T23D8.3 (Protein LTV1 homolog) in Caenorhabditis elegans

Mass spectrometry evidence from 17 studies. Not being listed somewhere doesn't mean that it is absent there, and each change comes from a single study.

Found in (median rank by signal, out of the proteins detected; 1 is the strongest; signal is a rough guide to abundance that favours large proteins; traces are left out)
- gonad	#1200 of 2500 (1 study)
- whole animal	#1900 of 5000 (3 studies, 1700 to 2400)
- whole organism	#2400 of 4500 (5 studies, 1200 to 2800)
- young adult	#2900 of 5400 (1 study)
- L4 larva	#3100 of 6000 (1 study)
- whole body	#2900 of 5200 (6 studies, 2200 to 3800)

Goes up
- day 5 vs day 1 of adulthood, wild type — whole adult C. elegans worms — 1.6x (n=4)

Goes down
- day 6 vs day 0, wild type — insoluble protein aggregates from Caenorhabditis elegans — quantified only in wt D0 (n=3)
- rpn-6 RNAi vs empty vector RNAi — whole day 5 adult Caenorhabditis elegans worms — quantified only in Vector RNAi (n=3)
- metformin (100 mM) vs untreated, in wild-type worms — whole wild-type Caenorhabditis elegans worms grown on E. coli — 1.6x (n=3)

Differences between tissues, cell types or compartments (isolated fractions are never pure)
- gonad vs intestine, tissue pooled from five worms — Caenorhabditis elegans — 6.8x higher (n=4)